BCL10 – B-cell lymphoma/leukemia 10, Homo sapiens (entries 1 to 209 of 418)

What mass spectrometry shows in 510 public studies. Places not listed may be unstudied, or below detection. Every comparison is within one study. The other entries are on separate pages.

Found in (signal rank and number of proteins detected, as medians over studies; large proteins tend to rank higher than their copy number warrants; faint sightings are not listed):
- telencephalic organoids; rank 860 of 5900 (1 study)
- transplanted colon organoids; rank 1100 of 4700 (1 study)
- synovial fibroblasts; rank 940 of 2200 (1 study)
- skin organoid epidermis; rank 1800 of 7100 (1 study)
- lung tumor; rank 1800 of 6800 (2 studies, 1700 to 1900)
- H441 cells; rank 1900 of 7700 (2 studies, 1900 to 2000)
- HK-2 cells (Homo sapiens with Severe acute respiratory syndrome coronavirus 2); rank 1500 of 4300 (1 study)
- BT-549 cells; rank 1900 of 7200 (2 studies, 1800 to 2000)
- DLD-1 cells; rank 2300 of 8900 (3 studies, 1100 to 4000)
- pancreatic cancer cell lines; rank 1400 of 3500 (1 study)
- luminal progenitor cells; rank 2000 of 5800 (1 study)
- EA.hy926 cells; rank 2300 of 7900 (2 studies, 2200 to 2500)
- mesenchymal stem cells; rank 2300 of 7200 (2 studies, 1800 to 2700)
- RKO cells; rank 2200 of 6500 (6 studies, 550 to 3400)
- coronary artery endothelial cells; rank 1900 of 4800 (2 studies, 1300 to 2400)
- PANC-1 cells; rank 2300 of 7200 (4 studies, 1600 to 2800)
- lung endothelial cells; rank 2500 of 8500 (1 study)
- endothelial colony forming cells; rank 2500 of 8300 (1 study)
- bone marrow mesenchymal stem cells; rank 2300 of 7100 (1 study)
- kidney endothelial cells; rank 2600 of 8500 (1 study)
- iPSC-derived dopaminergic neurons; rank 2600 of 8800 (1 study)
- A431 cells; rank 2500 of 7900 (3 studies, 2400 to 4200)
- SaOS-2 cells; rank 2100 of 5400 (2 studies, 1300 to 2900)
- LM2 cells; rank 2500 of 7400 (1 study)
- RPTEC/TERT1 cells; rank 1700 of 3300 (2 studies, 1600 to 1700)
- AsPC-1 cells; rank 2100 of 5300 (2 studies, 1800 to 2500)
- cardiac endothelial cells; rank 2700 of 8400 (1 study)
- aortic endothelial cells; rank 2700 of 8600 (1 study)
- SNU-387 cells; rank 2300 of 6300 (2 studies, 2000 to 2600)
- EBC-1 cells; rank 2100 of 5000 (2 studies, 1700 to 2400)
- brain endothelial cells; rank 2800 of 8500 (1 study)
- low-grade serous ovarian carcinoma cell lines; rank 2200 of 5500 (1 study)
- NCI-H1975 cells; rank 2700 of 7900 (1 study)
- giant cell tumor of bone cells; rank 2500 of 7000 (1 study)
- dermal microvascular endothelial cells; rank 2500 of 6700 (2 studies, 2200 to 2700)
- double-positive cells; rank 2300 of 5800 (1 study)
- HT-1080 cells; rank 2800 of 8200 (3 studies, 2600 to 4500)
- blood outgrowth endothelial cells; rank 2800 of 8300 (1 study)
- HaCaT cells; rank 2600 of 7100 (4 studies, 1700 to 4300)
- liver endothelial cells; rank 2800 of 8400 (1 study)
- intestinal organoid monolayers (Homo sapiens with microbial community); rank 2400 of 6300 (1 study)
- exocrine pancreas parenchyma; rank 2400 of 5900 (1 study)
- HaCaT cells (Homo sapiens with Human alphaherpesvirus 1); rank 2300 of 5800 (1 study)
- LP-1 cells; rank 2800 of 8100 (1 study)
- MCF10A cells; rank 2600 of 7300 (4 studies, 1200 to 4100)
- HMEC-1 cells; rank 1800 of 3300 (1 study)
- MD55A3 cells; rank 2700 of 7700 (1 study)
- T24 cells; rank 2700 of 7700 (2 studies, 2200 to 3300)
- MNT-1 cells; rank 2400 of 5800 (2 studies, 1800 to 2900)
- lymphoma cell lines; rank 3000 of 9100 (1 study)
- neurons; rank 2400 of 5800 (1 study)
- 1321N1 cells; rank 3300 of 11000 (1 study)
- GSC456 glioblastoma stem cells; rank 2700 of 7000 (1 study)
- SNU-C5 cells (Homo sapiens with Escherichia coli); rank 3100 of 9100 (1 study)
- LX-2 cells; rank 2800 of 7300 (2 studies, 2500 to 3000)
- prostate cancer organoids; rank 2700 of 7100 (1 study)
- BLM cells; rank 2800 of 7700 (1 study)
- SNU-C5 cells; rank 2900 of 8000 (1 study)
- astrocytes (Homo sapiens with Severe acute respiratory syndrome coronavirus 2); rank 2400 of 5600 (1 study)
- T-ALL cells; rank 2800 of 7500 (1 study)
- monocyte-derived mature dendritic cells; rank 2000 of 3900 (1 study)
- pancreatic cancer cells; rank 2800 of 7000 (2 studies, 1700 to 3800)
- colon organoids; rank 2900 of 7500 (1 study)
- SUM159PT cells; rank 2600 of 6400 (3 studies, 2500 to 3500)
- A1847 cells; rank 2200 of 4400 (1 study)
- RERF-LC-KJ cells; rank 1900 of 3300 (1 study)
- SK-MEL-147 cells; rank 3000 of 8000 (1 study)
- brain microvascular endothelial cells; rank 2300 of 4900 (5 studies, 2000 to 3500)
- urothelial cells; rank 2900 of 7500 (1 study)
- fibroblasts (Homo sapiens with Murine respirovirus); rank 2900 of 7300 (1 study)
- mature monocyte-derived dendritic cells (Homo sapiens with human herpesvirus 2); rank 2100 of 3800 (1 study)
- monocyte-derived mature dendritic cells (Homo sapiens with Human alphaherpesvirus 1); rank 2100 of 3900 (1 study)
- OCI-AML3 cells; rank 1800 of 2900 (1 study)
- HFFF2 cells (Homo sapiens with Human betaherpesvirus 5); rank 2800 of 6800 (1 study)
- monocyte-derived mature dendritic cells (Homo sapiens with Human alphaherpesvirus 2); rank 2100 of 3900 (1 study)
- SW480 cells; rank 3100 of 7900 (5 studies, 2800 to 4000)
- skin fibroblasts; rank 2500 of 5100 (4 studies, 1900 to 3600)
- iPSC-derived retinal pigment epithelium; rank 3000 of 7600 (1 study)
- astrocytes (Homo sapiens with Human immunodeficiency virus 1 with Severe acute respiratory syndrome coronavirus 2); rank 2600 of 5600 (1 study)
- epidermis of skin equivalent; rank 2100 of 3700 (1 study)
- A549 cells (Homo sapiens with Influenza A virus); rank 3000 of 7300 (2 studies, 2600 to 3400)
- urothelial cells (Homo sapiens with BK polyomavirus); rank 3000 of 7500 (1 study)
- MM.1S cells; rank 2800 of 6100 (6 studies, 2100 to 3400)
- HUVEC-CS cells; rank 2700 of 5900 (1 study)
- HEK293A cells; rank 2400 of 4400 (1 study)
- mature monocyte-derived dendritic cells; rank 2200 of 3800 (1 study)
- HFFF2 cells; rank 3000 of 6700 (1 study)
- LPS141 cells; rank 3000 of 6600 (1 study)
- HEK293T cells; rank 3000 of 7000 (21 studies, middle half 2600 to 4200)
- colon goblet cells; rank 3000 of 6800 (1 study)
- osteosarcoma cells; rank 3100 of 7100 (1 study)
- A431/CCKBR cells; rank 2200 of 3500 (1 study)
- HGEK-16 gingival keratinocytes (Homo sapiens with Aggregatibacter actinomycetemcomitans); rank 2100 of 3300 (1 study)
- osteoblasts; rank 3100 of 7100 (1 study)
- ABC-1 cells; rank 2100 of 3300 (1 study)
- HUVEC; rank 3400 of 8500 (3 studies, 2800 to 3400)
- lentoid bodies; rank 3400 of 8700 (1 study)
- articular chondrocytes; rank 3100 of 7200 (1 study)
- AMO-1 cells; rank 2700 of 5300 (1 study)
- neutrophils; rank 2000 of 2900 (3 studies, 780 to 3000)
- HGEK-16 gingival keratinocytes (Homo sapiens with Aggregatibacter aphrophilus with Aggregatibacter actinomycetemcomitans); rank 2100 of 3300 (1 study)
- SQ20B cells; rank 2100 of 3200 (1 study)
- SW620 cells; rank 3100 of 6800 (3 studies, 3000 to 3400)
- pericytes (Homo sapiens with Severe acute respiratory syndrome coronavirus 2); rank 3000 of 6500 (1 study)
- dermal lymphatic endothelial cells; rank 2600 of 4600 (1 study)
- monocytes; rank 2200 of 3400 (2 studies, 2000 to 2400)
- MIA PaCa-2 cells; rank 2900 of 6100 (8 studies, middle half 2700 to 3000)
- HGEK-16 gingival keratinocytes (Homo sapiens with Aggregatibacter aphrophilus); rank 2200 of 3300 (1 study)
- MFM223 and MDA-MB-231 cells; rank 3200 of 6900 (1 study)
- iPSC-derived microglia; rank 3100 of 6700 (2 studies, 3000 to 3200)
- PC-3 cells; rank 3300 of 7500 (5 studies, 2600 to 4400)
- OPM-2 cells; rank 3400 of 8100 (1 study)
- KYSE-270 cells; rank 3400 of 8300 (1 study)
- pleura; rank 2800 of 5500 (1 study)
- HGEK-16 gingival keratinocytes; rank 2100 of 3100 (1 study)
- mature monocyte-derived dendritic cells (Homo sapiens with human herpesvirus 1); rank 2300 of 3800 (1 study)
- MDA-MB-468 cells; rank 3600 of 8800 (2 studies, 3200 to 3900)
- ARPE-19 cells; rank 3100 of 6600 (2 studies, 2200 to 4000)
- umbilical vein endothelial cells; rank 2900 of 5900 (3 studies, 2300 to 4100)
- 22Rv1 cells; rank 3300 of 7300 (1 study)
- RC-K8 cells; rank 3400 of 7800 (1 study)
- astrocytes; rank 2700 of 4800 (2 studies, 2600 to 2700)
- VL-17A cells; rank 3000 of 6100 (1 study)
- U937 cells; rank 3100 of 6400 (3 studies, 2400 to 3200)
- Ramos cells; rank 3100 of 6600 (3 studies, 2500 to 3300)
- SCC61 cells; rank 2200 of 3300 (1 study)
- colon mucosa; rank 2700 of 4900 (1 study)
- pericytes (Homo sapiens with Human immunodeficiency virus 1 with Severe acute respiratory syndrome coronavirus 2); rank 3100 of 6500 (1 study)
- MDA-MB-231 cells; rank 2900 of 5700 (17 studies, middle half 2500 to 3200)
- HT-29 cells; rank 3500 of 8300 (4 studies, 2700 to 4200)
- Kasumi-1 cells; rank 2600 of 4300 (2 studies, 2500 to 2600)
- gingival fibroblasts (Homo sapiens with Human alphaherpesvirus 1); rank 2800 of 5200 (1 study)
- U2OS cells; rank 3400 of 7400 (9 studies, middle half 2500 to 3900)
- H1299 cells; rank 3400 of 7500 (2 studies, 2400 to 4400)
- OCI-Ly1 cells; rank 3500 of 7900 (1 study)
- head and neck squamous cell carcinoma tumor; rank 3800 of 9200 (1 study)
- coronary artery smooth muscle cells; rank 2500 of 4000 (1 study)
- HCT116 cells; rank 3200 of 6700 (19 studies, middle half 2700 to 3800)
- glioblastoma cells; rank 3700 of 8700 (2 studies, 3500 to 3800)
- JHOC-5 cells; rank 3300 of 6900 (2 studies, 2700 to 3800)
- HepG2 cells; rank 3600 of 8200 (8 studies, middle half 3300 to 4200)
- UM-UC-3 cells; rank 2800 of 5200 (1 study)
- melanoma; rank 3400 of 7400 (2 studies)
- iPSC-derived astrocytes (Homo sapiens with JC polyomavirus); rank 3500 of 7600 (1 study)
- MCF-7 cells; rank 3400 of 7300 (10 studies, middle half 2800 to 4200)
- BeWo b30 cells; rank 2500 of 4000 (1 study)
- Calu-3 cells (Homo sapiens with Severe acute respiratory syndrome coronavirus 2); rank 3400 of 7400 (3 studies, 3000 to 4500)
- OKF6/TERT1 cells; rank 2600 of 4100 (1 study)
- keratinocytes; rank 2600 of 4100 (4 studies, 1800 to 3200)
- embryonic stem cells; rank 3600 of 8100 (4 studies, 3500 to 4100)
- cholangiocytes; rank 3500 of 7500 (1 study)
- colorectal tumor; rank 3600 of 8000 (2 studies, 3600 to 3700)
- H9 embryonic stem cells; rank 2700 of 4600 (1 study)
- DAOY cells; rank 3100 of 5900 (2 studies)
- fibroblasts; rank 3100 of 5700 (4 studies, 2600 to 3900)
- CD34+ hematopoietic stem/progenitor cells; rank 3400 of 7000 (1 study)
- stem cell-derived cerebral organoids; rank 3100 of 5600 (1 study)
- cancer-associated fibroblasts; rank 3400 of 6700 (2 studies, 2600 to 4100)
- GAMG cells; rank 3400 of 7000 (2 studies, 3000 to 3800)
- hTERT RPE-1 cells; rank 3600 of 7800 (2 studies, 3000 to 4300)
- OVCAR-8 cells; rank 3400 of 6600 (1 study)
- U251 cells; rank 3400 of 6600 (2 studies, 3000 to 3700)
- SK-MEL-28 cells; rank 4300 of 11000 (1 study)
- neural progenitor cells; rank 3400 of 6500 (2 studies, 1900 to 4800)
- HBEC3-KT cells; rank 2800 of 4600 (1 study)
- T cells; rank 3000 of 5300 (2 studies, 2500 to 3600)
- T-REx-293 cells; rank 3600 of 7100 (2 studies, 3400 to 3700)
- intestinal epithelial cell monolayers; rank 3100 of 5500 (1 study)
- MV4-11 cells; rank 3600 of 7400 (3 studies, 3600 to 4000)
- Flp-In 293 cells; rank 3700 of 7700 (1 study)
- OECM-1 cells; rank 3500 of 6700 (1 study)
- hESC-derived organoids; rank 3600 of 7200 (1 study)
- HK-2 cells; rank 2900 of 4600 (2 studies, 2600 to 3200)
- LS180 cells; rank 4500 of 11000 (1 study)
- mesangial cells; rank 3600 of 6800 (1 study)
- BT-474 cells; rank 3900 of 8000 (2 studies, 3800 to 3900)
- CD4+CCR6+ T cells; rank 3000 of 5000 (1 study)
- SK-MEL-239 cells; rank 3000 of 4700 (1 study)
- leukemic stem/progenitor cells; rank 3800 of 7800 (1 study)
- enteroids; rank 3400 of 6300 (1 study)
- U1 cells (Homo sapiens with Human immunodeficiency virus 1); rank 3500 of 6400 (1 study)
- tumor pericytes; rank 3300 of 5600 (1 study)
- sperm; rank 3500 of 6300 (2 studies, 1600 to 5300)
- CD4+ CAR-T cells; rank 3100 of 5100 (1 study)
- AC16 cells; rank 3500 of 6500 (2 studies, 3300 to 3800)
- AC16 cells (Homo sapiens with Severe acute respiratory syndrome coronavirus 2); rank 2900 of 4400 (1 study)
- MEL202 R625G-DEG cells; rank 3900 of 7900 (1 study)
- memory T cells; rank 3300 of 5500 (1 study)
- A549 cells; rank 3800 of 7400 (15 studies, middle half 3400 to 4500)
- N/TERT keratinocytes; rank 3000 of 4700 (1 study)
- K562 cells; rank 3700 of 7000 (14 studies, middle half 3100 to 4200)
- QBI-293 cells; rank 3700 of 7000 (1 study)
- PSN1 cells; rank 4200 of 8900 (1 study)
- pericytes; rank 3600 of 6500 (1 study)
- HPAF-II cells; rank 3100 of 4900 (1 study)
- jejunal enteroids; rank 3700 of 6700 (1 study)
- blood neutrophils; rank 3000 of 4500 (2 studies, 2800 to 3200)
- A375 cells; rank 3500 of 6200 (9 studies, middle half 3400 to 3700)
- HFFF-TERT fibroblasts (Homo sapiens with Human betaherpesvirus 5); rank 3700 of 7000 (2 studies, 3000 to 4500)
- SCaBER cells; rank 3300 of 5400 (1 study)
- pancreatic stroma; rank 3300 of 5300 (1 study)
- mobilized peripheral blood CD34+ cells; rank 4100 of 8300 (1 study)
- GP2d cells; rank 3700 of 6700 (1 study)
- iPSC-derived macrophages; rank 4300 of 9100 (1 study)
- microglia; rank 3800 of 7200 (1 study)
- HMC3 cells; rank 4100 of 8200 (1 study)
- Calu-3 cells; rank 3900 of 7400 (2 studies, 2900 to 5000)
- HFFF-TERT fibroblasts (Homo sapiens with human cytomegalovirus); rank 3500 of 5800 (1 study)
- breast tumor; rank 3700 of 6700 (1 study)